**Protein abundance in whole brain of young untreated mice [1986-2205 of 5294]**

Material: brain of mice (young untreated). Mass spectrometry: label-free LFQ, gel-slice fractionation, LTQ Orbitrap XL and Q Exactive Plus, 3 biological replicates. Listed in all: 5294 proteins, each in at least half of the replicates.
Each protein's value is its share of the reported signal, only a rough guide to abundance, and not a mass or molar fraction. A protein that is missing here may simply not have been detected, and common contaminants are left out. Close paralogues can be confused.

| rank | gene name | protein name | share (ppm) | found in |
| --- | --- | --- | --- | --- |
| 1986 | Tenm4 | Teneurin-4 | 30 | 3/3 |
| 1987 | Sdc3 | Syndecan-3 | 30 | 3/3 |
| 1988 | Asap2 | Arf-GAP with SH3 domain, ANK repeat and PH domain-containing protein 2 | 30 | 3/3 |
| 1989 | Bpgm | Bisphosphoglycerate mutase | 30 | 3/3 |
| 1990 | Vti1b | Vesicle transport through interaction with t-SNAREs homolog 1B | 30 | 3/3 |
| 1991 | Rbp1 | Retinol-binding protein 1 | 30 | 3/3 |
| 1992 | Tmsb10 | Thymosin beta-10 | 30 | 3/3 |
| 1993 | Pgm3 | Phosphoacetylglucosamine mutase | 30 | 3/3 |
| 1994 | Fahd1 | Oxaloacetate tautomerase FAHD1, mitochondrial | 30 | 3/3 |
| 1995 | Swap70 | Switch-associated protein 70 | 30 | 3/3 |
| 1996 | Pycr2 | Pyrroline-5-carboxylate reductase 2 | 30 | 3/3 |
| 1997 | Acss2 | Acetyl-coenzyme A synthetase, cytoplasmic | 30 | 3/3 |
| 1998 | Dchs1 | Protocadherin-16 | 30 | 3/3 |
| 1999 | Scn2b | Sodium channel regulatory subunit beta-2 | 30 | 3/3 |
| 2000 | Lama3 | Laminin subunit alpha-3 | 30 | 3/3 |
| 2001 | Acan | Aggrecan core protein | 30 | 3/3 |
| 2002 | Eif5b | Eukaryotic translation initiation factor 5B | 30 | 3/3 |
| 2003 | Enpp6 | Glycerophosphocholine cholinephosphodiesterase ENPP6 | 30 | 3/3 |
| 2004 | Lin7b | Protein lin-7 homolog B | 30 | 3/3 |
| 2005 | Cntfr | Ciliary neurotrophic factor receptor subunit alpha | 30 | 3/3 |
| 2006 | Arhgap21 | Rho GTPase-activating protein 21 | 30 | 3/3 |
| 2007 | Lars2 | Probable leucine--tRNA ligase, mitochondrial | 30 | 3/3 |
| 2008 | Lrrc57 | Leucine-rich repeat-containing protein 57 | 30 | 3/3 |
| 2009 | Atp6ap2 | Renin receptor | 30 | 3/3 |
| 2010 | Dock7 | Dedicator of cytokinesis protein 7 | 30 | 3/3 |
| 2011 | Calcoco1 | Calcium-binding and coiled-coil domain-containing protein 1 | 30 | 3/3 |
| 2012 | Golga4 | Golgin subfamily A member 4 | 30 | 3/3 |
| 2013 | Slc7a5 | Large neutral amino acids transporter small subunit 1 | 29 | 3/3 |
| 2014 | Acy1 | Aminoacylase-1 | 29 | 3/3 |
| 2015 | Sgta | Small glutamine-rich tetratricopeptide repeat-containing protein alpha | 29 | 3/3 |
| 2016 | Txndc12 | Thioredoxin domain-containing protein 12 | 29 | 3/3 |
| 2017 | Evi5l | Ecotropic viral integration site 5 like | 29 | 3/3 |
| 2018 | Pgbd5 | PiggyBac transposable element-derived protein 5 | 29 | 3/3 |
| 2019 | Dip2a | Disco-interacting protein 2 homolog A | 29 | 3/3 |
| 2020 | Srrt | Serrate RNA effector molecule homolog | 29 | 3/3 |
| 2021 | Vps33a | Vacuolar protein sorting-associated protein 33A | 29 | 3/3 |
| 2022 | Hsd17b8 | (3R)-3-hydroxyacyl-CoA dehydrogenase | 29 | 3/3 |
| 2023 | Dcps | m7GpppX diphosphatase | 29 | 3/3 |
| 2024 | Pitpnc1 | Cytoplasmic phosphatidylinositol transfer protein 1 | 29 | 3/3 |
| 2025 | Bola2 | BolA-like protein 2 | 29 | 3/3 |
| 2026 | Stx7 | Syntaxin-7 | 29 | 3/3 |
| 2027 | Fbxo41 | F-box only protein 41 | 29 | 3/3 |
| 2028 | Stxbp6 | Syntaxin-binding protein 6 | 29 | 3/3 |
| 2029 | Itpka | Inositol-trisphosphate 3-kinase A | 29 | 3/3 |
| 2030 | Scai | Protein SCAI | 29 | 3/3 |
| 2031 | Padi2 | Protein-arginine deiminase type-2 | 29 | 3/3 |
| 2032 | Gng13 | Guanine nucleotide-binding protein G(I)/G(S)/G(O) subunit gamma-13 | 29 | 3/3 |
| 2033 | Diras1 | GTP-binding protein Di-Ras1 | 29 | 3/3 |
| 2034 | Iqsec3 | IQ motif and SEC7 domain-containing protein 3 | 29 | 3/3 |
| 2035 | Suclg2 | Succinate--CoA ligase [GDP-forming] subunit beta, mitochondrial | 29 | 3/3 |
| 2036 | Cspg4 | Chondroitin sulfate proteoglycan 4 | 29 | 3/3 |
| 2037 | Eif3i | Eukaryotic translation initiation factor 3 subunit I | 29 | 3/3 |
| 2038 | Agpat1 | 1-acyl-sn-glycerol-3-phosphate acyltransferase alpha | 29 | 3/3 |
| 2039 | H4c1 | Histone H4 | 29 | 3/3 |
| 2040 | Trim9 | E3 ubiquitin-protein ligase TRIM9 | 29 | 3/3 |
| 2041 | Entpd2 | Ectonucleoside triphosphate diphosphohydrolase 2 | 29 | 3/3 |
| 2042 | Srpk2 | SRSF protein kinase 2 | 29 | 3/3 |
| 2043 | Srsf3 | Serine/arginine-rich splicing factor 3 | 29 | 3/3 |
| 2044 | Chp1 | Calcineurin B homologous protein 1 | 29 | 3/3 |
| 2045 | Abhd6 | Monoacylglycerol lipase ABHD6 | 29 | 3/3 |
| 2046 | Tnc | Tenascin | 29 | 3/3 |
| 2047 | Itgb8 | Integrin beta-8 | 28 | 3/3 |
| 2048 | Sarnp | SAP domain-containing ribonucleoprotein | 28 | 3/3 |
| 2049 | Pmpca | Mitochondrial-processing peptidase subunit alpha | 28 | 3/3 |
| 2050 | Grcc10 | Protein C10 | 28 | 3/3 |
| 2051 | Mpp1 | 55 kDa erythrocyte membrane protein | 28 | 3/3 |
| 2052 | Rb1cc1 | RB1-inducible coiled-coil protein 1 | 28 | 3/3 |
| 2053 | Osbpl8 | Oxysterol-binding protein-related protein 8 | 28 | 3/3 |
| 2054 | Folh1 | Glutamate carboxypeptidase 2 | 28 | 3/3 |
| 2055 | Nefl | Neurofilament light polypeptide | 28 | 3/3 |
| 2056 | Ddhd2 | Triacylglycerol hydrolase DDHD2 | 28 | 3/3 |
| 2057 | Gdpd1 | Lysophospholipase D GDPD1 | 28 | 3/3 |
| 2058 | Ptpre | Receptor-type tyrosine-protein phosphatase epsilon | 28 | 3/3 |
| 2059 | Stx17 | Syntaxin-17 | 28 | 3/3 |
| 2060 | Hnrnpa3 | Heterogeneous nuclear ribonucleoprotein A3 | 28 | 3/3 |
| 2061 | Aimp1 | Aminoacyl tRNA synthase complex-interacting multifunctional protein 1 | 28 | 3/3 |
| 2062 | Eif1 | Eukaryotic translation initiation factor 1 | 28 | 3/3 |
| 2063 | Cdh13 | Cadherin-13 | 28 | 3/3 |
| 2064 | Ranbp3 | Ran-binding protein 3 | 28 | 3/3 |
| 2065 | Prrc2c | Protein PRRC2C | 28 | 3/3 |
| 2066 | RO60 | RNA-binding protein Ro60 | 28 | 3/3 |
| 2067 | Gba1 | Lysosomal acid glucosylceramidase | 28 | 3/3 |
| 2068 | Mrrf | Ribosome-recycling factor, mitochondrial | 28 | 3/3 |
| 2069 | Ethe1 | Persulfide dioxygenase ETHE1, mitochondrial | 28 | 3/3 |
| 2070 | Abcf2 | ATP-binding cassette sub-family F member 2 | 28 | 3/3 |
| 2071 | Aamdc | Mth938 domain-containing protein | 28 | 3/3 |
| 2072 | Cul4a | Cullin-4A | 28 | 3/3 |
| 2073 | Gsk3a | Glycogen synthase kinase-3 alpha | 28 | 3/3 |
| 2074 | Commd9 | COMM domain-containing protein 9 | 28 | 3/3 |
| 2075 | Ilf2 | Interleukin enhancer-binding factor 2 | 28 | 3/3 |
| 2076 | Ric8a | Chaperone Ric-8A | 28 | 3/3 |
| 2077 | Caprin1 | Caprin-1 | 28 | 3/3 |
| 2078 | Ptprj | Receptor-type tyrosine-protein phosphatase eta | 28 | 3/3 |
| 2079 | Mbnl1 | Muscleblind-like protein 1 | 28 | 3/3 |
| 2080 | Ace | Angiotensin-converting enzyme | 28 | 3/3 |
| 2081 | Rrbp1 | Ribosome-binding protein 1 | 28 | 3/3 |
| 2082 | Ptpn5 | Tyrosine-protein phosphatase non-receptor type 5 | 28 | 3/3 |
| 2083 | Sae1 | SUMO-activating enzyme subunit 1 | 28 | 3/3 |
| 2084 | D430041D05Rik | RIKEN cDNA D430041D05 gene | 28 | 3/3 |
| 2085 | Gga1 | ADP-ribosylation factor-binding protein GGA1 | 27 | 3/3 |
| 2086 | Prnp | Major prion protein | 27 | 3/3 |
| 2087 | Pak3 | Serine/threonine-protein kinase PAK 3 | 27 | 3/3 |
| 2088 | Rgs14 | Regulator of G-protein signaling 14 | 27 | 3/3 |
| 2089 | Rasa1 | Ras GTPase-activating protein 1 | 27 | 3/3 |
| 2090 | Alkbh7 | Alpha-ketoglutarate-dependent dioxygenase alkB homolog 7, mitochondrial | 27 | 3/3 |
| 2091 | Adprh | ADP-ribosylhydrolase ARH1 | 27 | 3/3 |
| 2092 | Ttr | Transthyretin | 27 | 3/3 |
| 2093 | Rps29 | Small ribosomal subunit protein uS14 | 27 | 3/3 |
| 2094 | Sf3b3 | Splicing factor 3B subunit 3 | 27 | 3/3 |
| 2095 | Myef2 | Myelin expression factor 2 | 27 | 3/3 |
| 2096 | Tpbg | Trophoblast glycoprotein | 27 | 3/3 |
| 2097 | Sh3glb1 | Endophilin-B1 | 27 | 3/3 |
| 2098 | Tstd3 | Thiosulfate sulfurtransferase/rhodanese-like domain-containing protein 3 | 27 | 3/3 |
| 2099 | Syt3 | Synaptotagmin-3 | 27 | 3/3 |
| 2100 | Ctps1 | CTP synthase 1 | 27 | 3/3 |
| 2101 | Tmem33 | Transmembrane protein 33 | 27 | 3/3 |
| 2102 | Dmac2l | ATP synthase subunit s, mitochondrial | 27 | 3/3 |
| 2103 | Rpl35a | Large ribosomal subunit protein eL33 | 27 | 3/3 |
| 2104 | Zc2hc1a | Zinc finger C2HC domain-containing protein 1A | 27 | 3/3 |
| 2105 | Hsdl1 | Inactive hydroxysteroid dehydrogenase-like protein 1 | 27 | 3/3 |
| 2106 | Plxnd1 | Plexin-D1 | 27 | 3/3 |
| 2107 | Cbr4 | 3-oxoacyl-[acyl-carrier-protein] reductase | 27 | 3/3 |
| 2108 | Nagk | N-acetyl-D-glucosamine kinase | 27 | 3/3 |
| 2109 | Ermn | Ermin | 27 | 3/3 |
| 2110 | Prpsap1 | Phosphoribosyl pyrophosphate synthase-associated protein 1 | 27 | 3/3 |
| 2111 | Bltp2 | Bridge-like lipid transfer protein family member 2 | 27 | 3/3 |
| 2112 | Cpt1c | Palmitoyl thioesterase CPT1C | 27 | 3/3 |
| 2113 | Psip1 | PC4 and SFRS1-interacting protein | 27 | 3/3 |
| 2114 | Pdpk1 | 3-phosphoinositide-dependent protein kinase 1 | 27 | 3/3 |
| 2115 | Isoc1 | Isochorismatase domain-containing protein 1 | 27 | 3/3 |
| 2116 | Pdpr | Pyruvate dehydrogenase phosphatase regulatory subunit, mitochondrial | 27 | 3/3 |
| 2117 | Nt5c2 | Cytosolic purine 5'-nucleotidase | 26 | 3/3 |
| 2118 | Tapt1 | Transmembrane anterior posterior transformation protein 1 | 26 | 3/3 |
| 2119 | Rap1b | Ras-related protein Rap-1b | 26 | 3/3 |
| 2120 | L2hgdh | L-2-hydroxyglutarate dehydrogenase, mitochondrial | 26 | 3/3 |
| 2121 | Atxn2 | Ataxin-2 | 26 | 3/3 |
| 2122 | Pnpt1 | Polyribonucleotide nucleotidyltransferase 1, mitochondrial | 26 | 3/3 |
| 2123 | Trappc11 | Trafficking protein particle complex subunit 11 | 26 | 3/3 |
| 2124 | Mtdh | Protein LYRIC | 26 | 3/3 |
| 2125 | Th | Tyrosine 3-monooxygenase | 26 | 3/3 |
| 2126 | Stx6 | Syntaxin-6 | 26 | 3/3 |
| 2127 | Sbf2 | Myotubularin-related protein 13 | 26 | 3/3 |
| 2128 | Tsfm | Elongation factor Ts, mitochondrial | 26 | 3/3 |
| 2129 | Ufd1 | Ubiquitin recognition factor in ER-associated degradation protein 1 | 26 | 3/3 |
| 2130 | Cox6a1 | Cytochrome c oxidase subunit 6A1, mitochondrial | 26 | 3/3 |
| 2131 | Fnbp1 | Formin-binding protein 1 | 26 | 3/3 |
| 2132 | Acsf3 | Malonate--CoA ligase ACSF3, mitochondrial | 26 | 3/3 |
| 2133 | Ptges3 | Prostaglandin E synthase 3 | 26 | 3/3 |
| 2134 | Ap3s2 | AP-3 complex subunit sigma-2 | 26 | 3/3 |
| 2135 | Aplp1 | Amyloid beta precursor like protein 1 | 26 | 3/3 |
| 2136 | Srp68 | Signal recognition particle subunit SRP68 | 26 | 3/3 |
| 2137 | Abhd10 | Palmitoyl-protein thioesterase ABHD10, mitochondrial | 26 | 3/3 |
| 2138 | Unc13a | Protein unc-13 homolog A | 26 | 3/3 |
| 2139 | Vps18 | Vacuolar protein sorting-associated protein 18 homolog | 26 | 3/3 |
| 2140 | Ica1 | Islet cell autoantigen 1 | 26 | 3/3 |
| 2141 | Hace1 | E3 ubiquitin-protein ligase HACE1 | 26 | 3/3 |
| 2142 | Tmed9 | Transmembrane emp24 domain-containing protein 9 | 26 | 3/3 |
| 2143 | Cryl1 | Lambda-crystallin homolog | 26 | 3/3 |
| 2144 | Reps1 | RalBP1-associated Eps domain-containing protein 1 | 26 | 3/3 |
| 2145 | Rufy1 | RUN and FYVE domain-containing protein 1 | 25 | 3/3 |
| 2146 | Anln | Anillin | 25 | 3/3 |
| 2147 | Pde4a | 3',5'-cyclic-AMP phosphodiesterase 4A | 25 | 3/3 |
| 2148 | Hdgfl3 | Hepatoma-derived growth factor-related protein 3 | 25 | 3/3 |
| 2149 | Chd4 | Chromodomain-helicase-DNA-binding protein 4 | 25 | 3/3 |
| 2150 | Comt | Catechol O-methyltransferase | 25 | 3/3 |
| 2151 | Ptgr3 | Prostaglandin reductase-3 | 25 | 3/3 |
| 2152 | Ache | Acetylcholinesterase | 25 | 3/3 |
| 2153 | Pabpc4 | Polyadenylate-binding protein | 25 | 3/3 |
| 2154 | Eml2 | Echinoderm microtubule-associated protein-like 2 | 25 | 3/3 |
| 2155 | Dhrs4 | Dehydrogenase/reductase SDR family member 4 | 25 | 3/3 |
| 2156 | Pdp1 | [Pyruvate dehydrogenase [acetyl-transferring]]-phosphatase 1, mitochondrial | 25 | 3/3 |
| 2157 | Cacnb4 | Voltage-dependent L-type calcium channel subunit beta-4 | 25 | 3/3 |
| 2158 | Lrrc7 | Leucine-rich repeat-containing protein 7 | 25 | 3/3 |
| 2159 | Trappc12 | Trafficking protein particle complex subunit 12 | 25 | 3/3 |
| 2160 | Ppp1cc | Serine/threonine-protein phosphatase PP1-gamma catalytic subunit | 25 | 3/3 |
| 2161 | Ilf3 | Interleukin enhancer-binding factor 3 | 25 | 3/3 |
| 2162 | Sv2c | Synaptic vesicle glycoprotein 2C | 25 | 3/3 |
| 2163 | Vps16 | Vacuolar protein sorting-associated protein 16 homolog | 25 | 3/3 |
| 2164 | Cuta | Protein CutA | 25 | 3/3 |
| 2165 | Mff | Mitochondrial fission factor | 25 | 3/3 |
| 2166 | Sf1 | Splicing factor 1 | 25 | 3/3 |
| 2167 | Rpl38 | Large ribosomal subunit protein eL38 | 25 | 3/3 |
| 2168 | Pcyox1l | Prenylcysteine oxidase 1-like | 25 | 3/3 |
| 2169 | Gabrb3 | Gamma-aminobutyric acid receptor subunit beta-3 | 25 | 3/3 |
| 2170 | Nme3 | Nucleoside diphosphate kinase 3 | 25 | 3/3 |
| 2171 | Snx5 | Sorting nexin-5 | 25 | 3/3 |
| 2172 | Cmbl | Carboxymethylenebutenolidase homolog | 25 | 3/3 |
| 2173 | Bax | Apoptosis regulator BAX | 25 | 3/3 |
| 2174 | Cryzl1 | Quinone oxidoreductase-like protein 1 | 25 | 3/3 |
| 2175 | Msra | Mitochondrial peptide methionine sulfoxide reductase | 25 | 3/3 |
| 2176 | Ina | Alpha-internexin | 25 | 3/3 |
| 2177 | Nrxn2 | Neurexin-2 | 25 | 3/3 |
| 2178 | Tsg101 | Tumor susceptibility gene 101 protein | 25 | 3/3 |
| 2179 | Baiap3 | BAI1-associated protein 3 | 25 | 3/3 |
| 2180 | Arl2 | ADP-ribosylation factor-like protein 2 | 25 | 3/3 |
| 2181 | Ruvbl1 | RuvB-like 1 | 25 | 3/3 |
| 2182 | Map2k2 | Dual specificity mitogen-activated protein kinase kinase 2 | 25 | 3/3 |
| 2183 | Anxa11 | Annexin A11 | 25 | 3/3 |
| 2184 | Strip1 | Striatin-interacting protein 1 | 25 | 3/3 |
| 2185 | Ubxn1 | UBX domain-containing protein 1 | 25 | 3/3 |
| 2186 | Stk32c | Serine/threonine-protein kinase 32C | 24 | 3/3 |
| 2187 | Trp53i11 | Tumor protein p53-inducible protein 11 | 24 | 3/3 |
| 2188 | Ppp1r1a | Protein phosphatase 1 regulatory subunit 1A | 24 | 3/3 |
| 2189 | Luzp1 | Leucine zipper protein 1 | 24 | 3/3 |
| 2190 | Irgq | Immunity-related GTPase family Q protein | 24 | 3/3 |
| 2191 | Ctsa | Lysosomal protective protein | 24 | 3/3 |
| 2192 | Sh3kbp1 | SH3 domain-containing kinase-binding protein 1 | 24 | 3/3 |
| 2193 | Ddx46 | Probable ATP-dependent RNA helicase DDX46 | 24 | 3/3 |
| 2194 | Efl1 | Elongation factor-like GTPase 1 | 24 | 3/3 |
| 2195 | Dis3l2 | DIS3-like exonuclease 2 | 24 | 3/3 |
| 2196 | Iscu | Iron-sulfur cluster assembly enzyme ISCU | 24 | 3/3 |
| 2197 | Capn1 | Calpain-1 catalytic subunit | 24 | 3/3 |
| 2198 | Pitpnb | Phosphatidylinositol transfer protein beta isoform | 24 | 3/3 |
| 2199 | Drosha | Ribonuclease 3 | 24 | 2/3 |
| 2200 | Ksr1 | Kinase suppressor of Ras 1 | 24 | 3/3 |
| 2201 | Puf60 | Poly(U)-binding-splicing factor PUF60 | 24 | 3/3 |
| 2202 | Fyn | Tyrosine-protein kinase Fyn | 24 | 3/3 |
| 2203 | Dctn5 | Dynactin subunit 5 | 24 | 3/3 |
| 2204 | Dpp9 | Dipeptidyl peptidase 9 | 24 | 3/3 |
| 2205 | Uba3 | NEDD8-activating enzyme E1 catalytic subunit | 24 | 3/3 |